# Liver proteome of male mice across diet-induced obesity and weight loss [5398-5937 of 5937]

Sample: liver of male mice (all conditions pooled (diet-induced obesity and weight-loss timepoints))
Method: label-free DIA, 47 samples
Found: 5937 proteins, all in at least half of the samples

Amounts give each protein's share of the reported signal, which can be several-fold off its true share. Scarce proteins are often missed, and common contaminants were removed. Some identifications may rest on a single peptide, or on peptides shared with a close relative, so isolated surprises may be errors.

Ap5b1 [Q3TAP4] | 2.7 ppm
Bag2 [Q91YN9] | 2.7 ppm
Mtmr14 [Q8VEL2] | 2.7 ppm
Ash2l [Q91X20] | 2.7 ppm
Cobl [Q5NBX1] | 2.7 ppm
Ferry3 [Q91YN0] | 2.7 ppm
Fbxo38 [Q8BMI0] | 2.7 ppm
Serpina7 [P61939] | 2.7 ppm
Tdrd3 [Q91W18] | 2.7 ppm
Irs1 [P35569] | 2.7 ppm
Polr2g [P62488] | 2.6 ppm
Pigo [Q9JJI6] | 2.6 ppm
Gnl3 [Q8CI11] | 2.6 ppm
Xpc [P51612] | 2.6 ppm
Ythdc2 [B2RR83] | 2.6 ppm
Mettl15 [Q9DCL4] | 2.6 ppm
Isy1 [Q69ZQ2] | 2.6 ppm
Igkv5-48 [P01642] | 2.6 ppm
Smad4 [P97471] | 2.6 ppm
Mtmr12 [Q80TA6] | 2.6 ppm
Znf431 [E9QAG8] | 2.6 ppm
Mob1a [Q921Y0] | 2.6 ppm
Dnttip2 [Q8R2M2] | 2.6 ppm
Akap9 [Q70FJ1] | 2.6 ppm
Dnajb14 [Q149L6] | 2.6 ppm
Wipf2 [Q6PEV3] | 2.6 ppm
Thy1 [P01831] | 2.6 ppm
Soat1 [Q61263] | 2.6 ppm
Prrc2b [Q7TPM1] | 2.6 ppm
Apbb1ip [Q8R5A3] | 2.6 ppm
Chlsn [Q9CXL3] | 2.6 ppm
Spns1 [Q8R0G7] | 2.6 ppm
Sp1 [O89090] | 2.5 ppm
Utp6 [Q8VCY6] | 2.5 ppm
Tprn [A2AI08] | 2.5 ppm
Zmat2 [Q9CPW7] | 2.5 ppm
Necab1 [Q8BG18] | 2.5 ppm
Gtf2e1 [Q9D0D5] | 2.5 ppm
Slc25a19 [Q9DAM5] | 2.5 ppm
Foxk1 [P42128] | 2.5 ppm
Zranb2 [Q9R020] | 2.5 ppm
Ccdc127 [Q3TC33] | 2.5 ppm
Prkce [P16054] | 2.5 ppm
Ptprg [Q05909] | 2.5 ppm
Atp2c1 [Q80XR2] | 2.5 ppm
Cfap20 [Q8BTU1] | 2.5 ppm
Trrap [Q80YV3] | 2.5 ppm
Kct2 [Q8K201] | 2.5 ppm
Arhgap42 [B2RQE8] | 2.5 ppm
Arhgef18 [Q6P9R4] | 2.5 ppm
Habp2 [Q8K0D2] | 2.4 ppm
Homer3 [Q99JP6] | 2.4 ppm
Hbb-bh1 [P04444] | 2.4 ppm
Unc119 [Q9Z2R6] | 2.4 ppm
Mup17 [B5X0G2] | 2.4 ppm
Ap4b1 [Q9WV76] | 2.4 ppm
Agtpbp1 [Q641K1] | 2.4 ppm
Nup43 [P59235] | 2.4 ppm
Idua [P48441] | 2.4 ppm
Irf5 [P56477] | 2.4 ppm
Cep170b [Q80U49] | 2.4 ppm
Vhl [P40338] | 2.4 ppm
Igkv9-120 [P01639] | 2.4 ppm
Nudt22 [Q9DD16] | 2.4 ppm
Ppp1r9b [Q6R891] | 2.4 ppm
Znf330 [Q922H9] | 2.4 ppm
Ints10 [Q8K2A7] | 2.4 ppm
Rictor [Q6QI06] | 2.3 ppm
Dnajc24 [Q91ZF0] | 2.3 ppm
Pemt [Q61907] | 2.3 ppm
Eapp [Q5BU09] | 2.3 ppm
Elp6 [Q8BK75] | 2.3 ppm
Fpgs [P48760] | 2.3 ppm
Sipa1 [P46062] | 2.3 ppm
Agap3 [Q8VHH5] | 2.3 ppm
Fmnl1 [Q9JL26] | 2.3 ppm
Nyap1 [Q6PFX7] | 2.3 ppm
Tanc1 [Q0VGY8] | 2.3 ppm
Prss23 [Q9D6X6] | 2.3 ppm
Inpp4a [Q9EPW0] | 2.3 ppm
Pdk4 [O70571] | 2.3 ppm
Gad2 [P48320] | 2.3 ppm
Col15a1 [O35206] | 2.3 ppm
Fyb1 [O35601] | 2.3 ppm
Arap3 [Q8R5G7] | 2.3 ppm
Catsperg2 [C6KI89] | 2.3 ppm
Dock4 [P59764] | 2.3 ppm
Cpeb4 [Q7TN98] | 2.3 ppm
Ptp4a2 [O70274] | 2.3 ppm
Tarbp2 [P97473] | 2.3 ppm
Aldh3b2/Aldh3b3/Aldh3b1 [E9Q3E1] | 2.3 ppm
Mta1 [Q8K4B0] | 2.2 ppm
Phip [Q8VDD9] | 2.2 ppm
Custos [Q3UY34] | 2.2 ppm
Pomt2 [Q8BGQ4] | 2.2 ppm
Nckipsd [Q9ESJ4] | 2.2 ppm
Znf219 [Q6IQX8] | 2.2 ppm
Map3k7 [Q62073] | 2.2 ppm
Q9CWB7 – Glutaredoxin-like protein C5orf63 homolog | 2.2 ppm
Synpo [Q8CC35] | 2.2 ppm
Sowahc [Q8C0J6] | 2.2 ppm
Tbc1d10b [Q8BHL3] | 2.2 ppm
Cdk13 [Q69ZA1] | 2.2 ppm
Mb [P04247] | 2.2 ppm
Atg2a [Q6P4T0] | 2.2 ppm
Dnajc28 [Q8VCE1] | 2.2 ppm
Polr2l [P62876] | 2.2 ppm
Vezt [Q3ZK22] | 2.2 ppm
Mtmr9 [Q9Z2D0] | 2.2 ppm
Ptgfrn [Q9WV91] | 2.2 ppm
Mbnl2 [Q8C181] | 2.1 ppm
Riox1 [Q9JJF3] | 2.1 ppm
Thada [A8C756] | 2.1 ppm
Znf22 [Q9ERU3] | 2.1 ppm
Mmtag2 [Q99LX5] | 2.1 ppm
Pbrm1 [Q8BSQ9] | 2.1 ppm
Map4k3 [Q99JP0] | 2.1 ppm
Dimt1 [Q9D0D4] | 2.1 ppm
Lemd3 [Q9WU40] | 2.1 ppm
Ncoa2 [Q61026] | 2.1 ppm
Caskin2 [Q8VHK1] | 2.1 ppm
Lmbrd1 [Q8K0B2] | 2.1 ppm
Aatf [Q9JKX4] | 2.1 ppm
Uaca [Q8CGB3] | 2.1 ppm
Palm [Q9Z0P4] | 2.1 ppm
Plxnc1 [Q9QZC2] | 2.1 ppm
Myl1 [P05977] | 2.1 ppm
Tmem59 [Q9QY73] | 2.1 ppm
Plxnb1 [Q8CJH3] | 2.1 ppm
Tsc1 [Q9EP53] | 2.1 ppm
Gemin5 [Q8BX17] | 2.1 ppm
Cebpzos [Q8BTE5] | 2.1 ppm
Nes [Q6P5H2] | 2.1 ppm
Tnfaip8l1 [Q8K288] | 2.1 ppm
Pcp4l1 [Q6W8Q3] | 2.1 ppm
Bloc1s5 [Q8R015] | 2.1 ppm
Gtf2h4 [O70422] | 2 ppm
Ints12 [Q9D168] | 2 ppm
Qrich1 [Q3UA37] | 2 ppm
Eya3 [P97480] | 2 ppm
Lig1 [P37913] | 2 ppm
Arhgef5 [E9Q7D5] | 2 ppm
Mcl1 [P97287] | 2 ppm
Ints2 [Q80UK8] | 2 ppm
Ints5 [Q8CHT3] | 2 ppm
Txnip [Q8BG60] | 2 ppm
Cdc42bpa [Q3UU96] | 2 ppm
Itgam [P05555] | 2 ppm
Mycbp2 [Q7TPH6] | 2 ppm
Med1 [Q925J9] | 2 ppm
Sgf29 [Q9DA08] | 2 ppm
Tmem102 [Q3UPR7] | 2 ppm
Paqr7 [Q80ZE4] | 2 ppm
Tax1bp1 [Q3UKC1] | 2 ppm
Arhgef40 [Q3UPH7] | 2 ppm
Lama4 [P97927] | 1.9 ppm
Polrmt [Q8BKF1] | 1.9 ppm
Virma [A2AIV2] | 1.9 ppm
Rfx5 [Q9JL61] | 1.9 ppm
Znf512 [Q69Z99] | 1.9 ppm
Znf281 [Q99LI5] | 1.9 ppm
Ghr [P16882] | 1.9 ppm
Slc35e1 [Q8CD26] | 1.9 ppm
Iqsec1 [Q8R0S2] | 1.9 ppm
Senp7 [Q8BUH8] | 1.9 ppm
Rpain [Q9CWY9] | 1.9 ppm
Ttc17 [E9PVB5] | 1.9 ppm
Ppp4r3b [Q922R5] | 1.9 ppm
Pde11a [P0C1Q2] | 1.9 ppm
Tacc2 [Q9JJG0] | 1.9 ppm
Avl9 [Q80U56] | 1.9 ppm
Cadm3 [Q99N28] | 1.9 ppm
Nudt13 [Q8JZU0] | 1.9 ppm
Utp3 [Q9JI13] | 1.9 ppm
Derpc [P0CG14] | 1.9 ppm
Spats2 [Q8K1N4] | 1.9 ppm
Shroom1 [Q5SX79] | 1.9 ppm
Ell [O08856] | 1.9 ppm
Mroh7 [A2AVR2] | 1.9 ppm
Tyms [P07607] | 1.9 ppm
Cux1 [P70403] | 1.9 ppm
Tesk2 [Q8VCT9] | 1.8 ppm
Ap4s1 [Q9WVL1] | 1.8 ppm
Calcoco1 [Q8CGU1] | 1.8 ppm
Tmem63a [Q91YT8] | 1.8 ppm
Lig3 [P97386] | 1.8 ppm
Etv6 [P97360] | 1.8 ppm
Fmod [P50608] | 1.8 ppm
Nup188 [Q6ZQH8] | 1.8 ppm
Setd1a [E9PYH6] | 1.8 ppm
Tomm7 [Q9D173] | 1.8 ppm
Siglec12 [Q91Y57] | 1.8 ppm
Ddx51 [Q6P9R1] | 1.8 ppm
Nsd3 [Q6P2L6] | 1.8 ppm
Rfc5 [Q9D0F6] | 1.8 ppm
Taf5 [Q8C092] | 1.8 ppm
Dqx1 [Q924H9] | 1.8 ppm
P18524 – Ig heavy chain V region RF | 1.8 ppm
Dohh [Q99LN9] | 1.8 ppm
Eml5 [Q8BQM8] | 1.8 ppm
Nsun5 [Q8K4F6] | 1.8 ppm
Dus1l [Q8C2P3] | 1.8 ppm
Shank3 [Q4ACU6] | 1.8 ppm
Sdf4 [Q61112] | 1.8 ppm
Them6 [Q80ZW2] | 1.8 ppm
Fam219b [Q14DQ1] | 1.8 ppm
Ccdc159 [Q8C963] | 1.7 ppm
Ppp2r1b [Q7TNP2] | 1.7 ppm
Cdk1 [P11440] | 1.7 ppm
Tbc1d1 [Q60949] | 1.7 ppm
Galnt4 [O08832] | 1.7 ppm
Rpp38 [Q80UU2] | 1.7 ppm
Snrk [Q8VDU5] | 1.7 ppm
Taf8 [Q9EQH4] | 1.7 ppm
Dus2 [Q9D7B1] | 1.7 ppm
Zhx1 [P70121] | 1.7 ppm
Sun1 [Q9D666] | 1.7 ppm
Gtf2e2 [Q9D902] | 1.7 ppm
Kit [P05532] | 1.7 ppm
Polr2d [Q9D7M8] | 1.7 ppm
Zfpm1 [O35615] | 1.7 ppm
Slc38a10 [Q5I012] | 1.7 ppm
Bola3 [Q8CEI1] | 1.7 ppm
Znf592 [Q8BHZ4] | 1.7 ppm
Pold1 [P52431] | 1.7 ppm
Camk2g [Q923T9] | 1.7 ppm
Rbmx2 [Q8R0F5] | 1.7 ppm
Gnl2 [Q99LH1] | 1.7 ppm
Pde4c [Q3UEI1] | 1.6 ppm
Hif1an [Q8BLR9] | 1.6 ppm
Rbsn [Q80Y56] | 1.6 ppm
Aktip [Q64362] | 1.6 ppm
Klf13 [Q9JJZ6] | 1.6 ppm
Shld2 [Q3UEN2] | 1.6 ppm
Morf4l2 [Q9R0Q4] | 1.6 ppm
Dvl2 [Q60838] | 1.6 ppm
Kifc3 [O35231] | 1.6 ppm
Isg20l2 [Q3U1G5] | 1.6 ppm
Tpbgl [Q8C013] | 1.6 ppm
Rpl7l1 [Q9D8M4] | 1.6 ppm
Rab3b [Q9CZT8] | 1.6 ppm
Nelfcd [Q922L6] | 1.6 ppm
Camsap2 [Q8C1B1] | 1.6 ppm
F11 [Q91Y47] | 1.6 ppm
Rftn1 [Q6A0D4] | 1.6 ppm
Armh3 [Q6PD19] | 1.6 ppm
Anapc5 [Q8BTZ4] | 1.6 ppm
Nhej1 [Q3KNJ2] | 1.6 ppm
Psen1 [P49769] | 1.6 ppm
Gab1 [Q9QYY0] | 1.6 ppm
Ralgapb [Q8BQZ4] | 1.6 ppm
Sash1 [P59808] | 1.6 ppm
Insig2 [Q91WG1] | 1.6 ppm
Ints14 [Q8R3P6] | 1.6 ppm
Fkbp7 [O54998] | 1.5 ppm
Rrp9 [Q91WM3] | 1.5 ppm
Gbp1 [Q01514] | 1.5 ppm
Ttc7a [Q8BGB2] | 1.5 ppm
Apaf1 [O88879] | 1.5 ppm
Eef2k [O08796] | 1.5 ppm
Ankrd49 [Q8VE42] | 1.5 ppm
Slc4a7 [Q8BTY2] | 1.5 ppm
Ehbp1 [Q69ZW3] | 1.5 ppm
Ston2 [Q8BZ60] | 1.5 ppm
Pitpnm2 [Q6ZPQ6] | 1.5 ppm
Mief1 [Q8BGV8] | 1.5 ppm
Cxxc1 [Q9CWW7] | 1.5 ppm
Pde8a [O88502] | 1.5 ppm
Tomm40l [Q9CZR3] | 1.5 ppm
Arhgap21 [Q6DFV3] | 1.5 ppm
Lrrc8c [Q8R502] | 1.5 ppm
Atg4c [Q811C2] | 1.5 ppm
Smc2 [Q8CG48] | 1.5 ppm
Ccnk [O88874] | 1.5 ppm
Cebpz [P53569] | 1.5 ppm
Tlk1 [Q8C0V0] | 1.5 ppm
Msrb3 [Q8BU85] | 1.5 ppm
Snx15 [Q91WE1] | 1.5 ppm
Ppp1r37 [Q8BKR5] | 1.5 ppm
Smc6 [Q924W5] | 1.5 ppm
Magi3 [Q9EQJ9] | 1.4 ppm
Bloc1s1 [O55102] | 1.4 ppm
Zer1 [Q80ZJ6] | 1.4 ppm
Gorab [Q8BRM2] | 1.4 ppm
Cdkl5 [Q3UTQ8] | 1.4 ppm
Mad2l1bp [Q9DCX1] | 1.4 ppm
Cwc25 [Q9DBF7] | 1.4 ppm
Cfap20dc [Q6P2K3] | 1.4 ppm
Tmem131 [O70472] | 1.4 ppm
Kmt2d [Q6PDK2] | 1.4 ppm
Gimap8 [Q75N62] | 1.4 ppm
Zfand3 [Q497H0] | 1.4 ppm
Atp7b [Q64446] | 1.4 ppm
Taf6 [Q62311] | 1.4 ppm
Zbtb44 [Q8R0A2] | 1.4 ppm
Trir [Q9D735] | 1.4 ppm
Atp13a3 [Q5XF89] | 1.4 ppm
Rybp [Q8CCI5] | 1.4 ppm
Top3b [Q9Z321] | 1.4 ppm
Sfswap [Q3USH5] | 1.4 ppm
Hira [Q61666] | 1.4 ppm
Ankrd44 [B2RXR6] | 1.3 ppm
Nbeal2 [Q6ZQA0] | 1.3 ppm
Thap12 [Q9CUX1] | 1.3 ppm
Atg9a [Q68FE2] | 1.3 ppm
Emc9 [Q9DB76] | 1.3 ppm
Dcp1a [Q91YD3] | 1.3 ppm
Rb1cc1 [Q9ESK9] | 1.3 ppm
Gipc3 [Q8R5M0] | 1.3 ppm
Golph3l [Q8R088] | 1.3 ppm
Map2k5 [Q9WVS7] | 1.3 ppm
Nos1ap [Q9D3A8] | 1.3 ppm
S100a16 [Q9D708] | 1.3 ppm
Tsku [Q8CBR6] | 1.3 ppm
Arhgap6 [O54834] | 1.3 ppm
Phc2 [Q9QWH1] | 1.3 ppm
Rbm19 [Q8R3C6] | 1.3 ppm
Stradb [Q8K4T3] | 1.3 ppm
Usp40 [Q8BWR4] | 1.3 ppm
Ulk1 [O70405] | 1.3 ppm
Rab27b [Q99P58] | 1.3 ppm
Cd99 [Q8VCN6] | 1.3 ppm
Ep300 [B2RWS6] | 1.3 ppm
Ncor2 [Q9WU42] | 1.2 ppm
Dgkz [Q80UP3] | 1.2 ppm
Ly6d [P35459] | 1.2 ppm
Tma7 [Q8K003] | 1.2 ppm
Q8R3Y5 – Uncharacterized protein C19orf47 homolog | 1.2 ppm
Tgfbr1 [Q64729] | 1.2 ppm
Fam241b [Q9D882] | 1.2 ppm
Zfand5 [O88878] | 1.2 ppm
Fiz1 [Q9WTJ4] | 1.2 ppm
Sipa1l1 [Q8C0T5] | 1.2 ppm
Ube2e2 [Q91W82] | 1.2 ppm
Lrrc14 [Q8VC16] | 1.2 ppm
Fcgr1 [P26151] | 1.2 ppm
Anapc7 [Q9WVM3] | 1.2 ppm
Irf9 [Q61179] | 1.2 ppm
Cinp [Q9D0V8] | 1.2 ppm
Tp53bp1 [P70399] | 1.2 ppm
Suz12 [Q80U70] | 1.2 ppm
Gtpbp6 [Q3U6U5] | 1.2 ppm
Crebbp [P45481] | 1.2 ppm
Chd1l [Q9CXF7] | 1.2 ppm
Smarcal1 [Q8BJL0] | 1.2 ppm
Setd2 [E9Q5F9] | 1.2 ppm
Cptp [Q8BS40] | 1.2 ppm
Rcbtb2 [Q99LJ7] | 1.1 ppm
Ripor1 [Q68FE6] | 1.1 ppm
Ccm2 [Q8K2Y9] | 1.1 ppm
Ddx49 [Q4FZF3] | 1.1 ppm
Cabs1 [Q8C633] | 1.1 ppm
Rbis [Q0VG62] | 1.1 ppm
Terf2 [O35144] | 1.1 ppm
Brat1 [Q8C3R1] | 1.1 ppm
Slc10a2 [P70172] | 1.1 ppm
Ark2n [Q8BH50] | 1.1 ppm
Nbn [Q9R207] | 1.1 ppm
Nop53 [Q8BK35] | 1.1 ppm
Zc3h6 [Q8BYK8] | 1.1 ppm
Mlh1 [Q9JK91] | 1.1 ppm
Ern1 [Q9EQY0] | 1.1 ppm
Gramd4 [Q8CB44] | 1.1 ppm
Med31 [Q9CXU1] | 1.1 ppm
Cldnd1 [Q9CQX5] | 1.1 ppm
Ambra1 [A2AH22] | 1 ppm
Epb41l3 [Q9WV92] | 1 ppm
Urgcp [Q5NCI0] | 1 ppm
Mppe1 [Q80XL7] | 1 ppm
Ep400 [Q8CHI8] | 1 ppm
Slc19a2 [Q9EQN9] | 1 ppm
Cnnm3 [Q32NY4] | 1 ppm
Rprd2 [Q6NXI6] | 1 ppm
Spout1 [Q3UHX9] | 1 ppm
Smarcad1 [Q04692] | 0.99 ppm
Amotl2 [Q8K371] | 0.98 ppm
R3hdm4 [Q4VBF2] | 0.97 ppm
Nat1 [P50294] | 0.97 ppm
Ddx31 [Q6NZQ2] | 0.97 ppm
Prg3 [Q9JL95] | 0.97 ppm
Arhgap31 [A6X8Z5] | 0.96 ppm
Senp8 [Q9D2Z4] | 0.95 ppm
Vangl1 [Q80Z96] | 0.94 ppm
Mgrn1 [Q9D074] | 0.94 ppm
Sash3 [Q8K352] | 0.94 ppm
Supt7l [Q9CZV5] | 0.93 ppm
Tmem87b [Q8BKU8] | 0.93 ppm
Hpf1 [Q8CFE2] | 0.93 ppm
Sh3bp1 [P55194] | 0.93 ppm
Mtfmt [Q9D799] | 0.92 ppm
Nup58 [Q8R332] | 0.92 ppm
Phf10 [Q9D8M7] | 0.91 ppm
Chia [Q91XA9] | 0.91 ppm
Tubgcp4 [Q9D4F8] | 0.91 ppm
Usp48 [Q3V0C5] | 0.9 ppm
Pcnx3 [Q8VI59] | 0.9 ppm
Stk25 [Q9Z2W1] | 0.89 ppm
Nom1 [Q3UFM5] | 0.89 ppm
Rit1 [P70426] | 0.89 ppm
Trim41 [Q5NCC3] | 0.89 ppm
Spata31 [E9QAF0] | 0.88 ppm
Clec12a [Q504P2] | 0.88 ppm
B4galt5 [Q9JMK0] | 0.87 ppm
Rreb1 [Q3UH06] | 0.87 ppm
Riok2 [Q9CQS5] | 0.86 ppm
Morc3 [F7BJB9] | 0.86 ppm
Srebf1 [Q9WTN3] | 0.86 ppm
Wwp2 [Q9DBH0] | 0.85 ppm
Filip1l [Q6P6L0] | 0.85 ppm
Btbd9 [Q8C726] | 0.85 ppm
Rsrp1 [Q3UC65] | 0.85 ppm
Slc7a8 [Q9QXW9] | 0.85 ppm
St7 [Q99M96] | 0.84 ppm
Rfxap [Q8VCG9] | 0.84 ppm
Irs2 [P81122] | 0.83 ppm
Srfbp1 [Q9CZ91] | 0.83 ppm
Kdm3b [Q6ZPY7] | 0.83 ppm
Gmip [Q6PGG2] | 0.83 ppm
Tlk2 [O55047] | 0.82 ppm
Tmub2 [Q3V209] | 0.82 ppm
Imp3 [Q921Y2] | 0.82 ppm
Prr16 [A3KMN5] | 0.82 ppm
Fam76b [Q80XP8] | 0.82 ppm
Anks4b [Q8K3X6] | 0.82 ppm
Arhgef37 [A1IGU4] | 0.8 ppm
Aff4 [Q9ESC8] | 0.79 ppm
Usp34 [Q6ZQ93] | 0.79 ppm
Dvl3 [Q61062] | 0.79 ppm
Lpar1 [P61793] | 0.79 ppm
Mfsd9 [Q8C0T7] | 0.79 ppm
Mki67 [E9PVX6] | 0.78 ppm
Tnrc6a [Q3UHK8] | 0.78 ppm
Flvcr2 [Q91X85] | 0.78 ppm
Snip1 [Q8BIZ6] | 0.78 ppm
Fhl2 [O70433] | 0.77 ppm
P01750 – Ig heavy chain V region 102 | 0.77 ppm
Ppp1r3g [Q9CW07] | 0.76 ppm
Usp45 [Q8K387] | 0.76 ppm
Mindy2 [Q6PDI6] | 0.76 ppm
Ampd3 [O08739] | 0.76 ppm
Map3k4 [O08648] | 0.76 ppm
Gpr161 [B2RPY5] | 0.75 ppm
Gkap1 [Q9JMB0] | 0.75 ppm
Gas6 [Q61592] | 0.74 ppm
Trio [Q0KL02] | 0.74 ppm
Osbpl5 [Q9ER64] | 0.73 ppm
Sdc2 [P43407] | 0.73 ppm
Ehbp1l1 [Q99MS7] | 0.72 ppm
Nrde2 [Q80XC6] | 0.71 ppm
Tmem62 [Q8BXJ9] | 0.71 ppm
Smim11 [Q99J19] | 0.7 ppm
Cdan1 [Q8CC12] | 0.7 ppm
Slc13a3 [Q91Y63] | 0.7 ppm
Pip5k1a [P70182] | 0.7 ppm
Repin1 [Q5U4E2] | 0.7 ppm
Ptprj [Q64455] | 0.7 ppm
Lnx2 [Q91XL2] | 0.68 ppm
Fgr [P14234] | 0.68 ppm
Erg [P81270] | 0.67 ppm
Antxr2 [Q6DFX2] | 0.67 ppm
Men1 [O88559] | 0.66 ppm
Dcaf5 [Q80T85] | 0.66 ppm
Syne1 [Q6ZWR6] | 0.65 ppm
Ssbp3 [Q9D032] | 0.65 ppm
Nek3 [Q9R0A5] | 0.63 ppm
Frmd4b [Q920B0] | 0.63 ppm
Bcl7a [Q9CXE2] | 0.62 ppm
Tek [Q02858] | 0.6 ppm
Rhbdf2 [Q80WQ6] | 0.6 ppm
Med15 [Q924H2] | 0.6 ppm
Fam120b [Q6RI63] | 0.59 ppm
Myo1g [Q5SUA5] | 0.59 ppm
C9orf72 [Q6DFW0] | 0.59 ppm
Fbln2 [P37889] | 0.59 ppm
Nol8 [Q3UHX0] | 0.57 ppm
Ripk3 [Q9QZL0] | 0.56 ppm
Herc2 [Q4U2R1] | 0.56 ppm
Lyrm9 [Q3UN90] | 0.54 ppm
Tbc1d4 [Q8BYJ6] | 0.53 ppm
Rlim [Q9WTV7] | 0.53 ppm
Rtn1 [Q8K0T0] | 0.53 ppm
Dvl1 [P51141] | 0.53 ppm
Kif3b [Q61771] | 0.53 ppm
Ptov1 [Q91VU8] | 0.52 ppm
Gtf2h1 [Q9DBA9] | 0.52 ppm
Spen [Q62504] | 0.52 ppm
Kdm2a [P59997] | 0.51 ppm
Pnisr [A2AJT4] | 0.5 ppm
Znf787 [Q8BIF9] | 0.5 ppm
Vrk2 [Q8BN21] | 0.49 ppm
Bicd2 [Q921C5] | 0.49 ppm
Shc2 [Q8BMC3] | 0.49 ppm
Kiaa2013 [Q91X21] | 0.48 ppm
Irak1 [Q62406] | 0.48 ppm
Gtpbp10 [Q8K013] | 0.48 ppm
Atg101 [Q9D8Z6] | 0.47 ppm
Nek1 [P51954] | 0.46 ppm
Pxylp1 [Q8BHA9] | 0.45 ppm
Slc23a2 [Q9EPR4] | 0.45 ppm
R3hcc1l [Q8BJM3] | 0.44 ppm
Rnf6 [Q9DBU5] | 0.43 ppm
Cfap36 [Q8C6E0] | 0.43 ppm
Pacs2 [Q3V3Q7] | 0.42 ppm
Banp [Q8VBU8] | 0.41 ppm
Ppm1n [Q8BGL1] | 0.4 ppm
Arhgap29 [Q8CGF1] | 0.39 ppm
Cpt1b [Q924X2] | 0.38 ppm
Ndor1 [A2AI05] | 0.33 ppm
Samd4a [Q8CBY1] | 0.32 ppm
Fam76a [Q922G2] | 0.3 ppm
Dcaf10 [A2AKB9] | 0.3 ppm
Zcchc2 [Q69ZB8] | 0.3 ppm
Mamdc4 [A2AJA7] | 0.3 ppm
Sparcl1 [P70663] | 0.29 ppm
Kat7 [Q5SVQ0] | 0.29 ppm
Ifngr1 [P15261] | 0.28 ppm
Zfp27 [P10077] | 0.28 ppm
Dcun1d4 [Q8CCA0] | 0.28 ppm
Esf1 [Q3V1V3] | 0.27 ppm
Frs2 [Q8C180] | 0.26 ppm
Atf7ip [Q7TT18] | 0.26 ppm
Ppp1r1b [Q60829] | 0.26 ppm
Madd [Q80U28] | 0.25 ppm
Snx29 [Q9D3S3] | 0.23 ppm
Npat [Q8BMA5] | 0.23 ppm
Pkia [P63248] | 0.22 ppm
Cbx2 [P30658] | 0.22 ppm
Lcp2 [Q60787] | 0.21 ppm
Eps8 [Q08509] | 0.2 ppm
Yaf2 [Q99LW6] | 0.2 ppm
Zfand1 [Q8BFR6] | 0.2 ppm
Ttf1 [Q62187] | 0.19 ppm
Exph5 [Q0VAV2] | 0.18 ppm
Dop1a [Q8BL99] | 0.14 ppm
Ankrd11 [E9Q4F7] | 0.13 ppm
Cep41 [Q99NF3] | 0.13 ppm
Tex47 [Q9D5W8] | 0.12 ppm
Esr1 [P19785] | 0.11 ppm
Foxf1 [Q61080] | 0.098 ppm
Cep89 [Q9CZX2] | 0.068 ppm